Title: Ureidoglycolate hydrolase (UAH), Arabidopsis thaliana [Q8VXY9]

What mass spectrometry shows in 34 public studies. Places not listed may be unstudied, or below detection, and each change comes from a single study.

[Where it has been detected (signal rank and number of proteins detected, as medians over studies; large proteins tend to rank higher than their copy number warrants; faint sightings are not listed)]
• dry seed — no. 900 of 2800 (1 study)
• seed — no. 660 of 1400 (3 studies, 530 to 790)
• leaf trichomes — no. 590 of 940 (1 study)
• leaf epidermis (Arabidopsis thaliana with Fusarium graminearum) — no. 1400 of 3600 (1 study)
• leaf epidermis — no. 1700 of 3700 (1 study)
• leaf — no. 1600 of 3200 (5 studies, 1500 to 2300)
• root — no. 2200 of 5700 (6 studies, 1200 to 4300)
• seedling — no. 2400 of 5000 (10 studies, middle half 1300 to 2800)
• cultured cells — no. 2700 of 5100 (2 studies, 2100 to 3300)
• whole plant — no. 2900 of 4800 (4 studies, 2600 to 4700)

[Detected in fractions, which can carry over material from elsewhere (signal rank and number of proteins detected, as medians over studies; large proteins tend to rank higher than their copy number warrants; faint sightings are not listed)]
• hypocotyl, cytosol — no. 860 of 2900 (1 study)
• seed, monosomes — no. 1300 of 6300 (1 study)
• seed, polysomes — no. 1400 of 5300 (1 study)

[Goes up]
• seeds of Arabidopsis thaliana accession Cvi-0 vs seeds of Arabidopsis thaliana accession Col-0 | Cvi-0 vs Col-0, imbibed seeds, monosomal fraction | 3× (n=3)
• seeds of Arabidopsis thaliana accession Cvi-0 vs seeds of Arabidopsis thaliana accession Col-0 | Cvi-0 vs Col-0, imbibed seeds, polysomal fraction | 2× (n=3)
• Arabidopsis thaliana Col-0 plants | carbon starvation vs control with carbon | 1.6× (n=4)
• Arabidopsis thaliana Col-0 plants | nitrogen starvation vs control with nitrogen | 2.7× (n=4)
• Arabidopsis thaliana plants | nitrogen starvation vs control with nitrogen, in atg5 knockout | 2.8× (n=4)
• Arabidopsis thaliana plants | nitrogen starvation vs control with nitrogen, in atg7 knockout | 3.3× (n=4)
• Arabidopsis thaliana plants | nitrogen starvation vs control with nitrogen, in atg8 nine-gene mutant | 2.4× (n=4)

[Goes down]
• roots of 11-day-old Arabidopsis thaliana seedlings | 10 mM KNO3 vs 1 mM KNO3, in anac mutant | 1.6× (n=3)
• whole seedlings of Arabidopsis thaliana Col-0 grown 3 days in the dark | 48 h white light vs 0 h (etiolated) | 1.7× (n=3)
• whole seedlings of Arabidopsis thaliana Col-0 grown 3 days in the dark | 72 h white light vs 0 h (etiolated) | 1.8× (n=3)
• whole seedlings of Arabidopsis thaliana Col-0 grown 3 days in the dark | 96 h white light vs 0 h (etiolated) | 1.7× (n=3)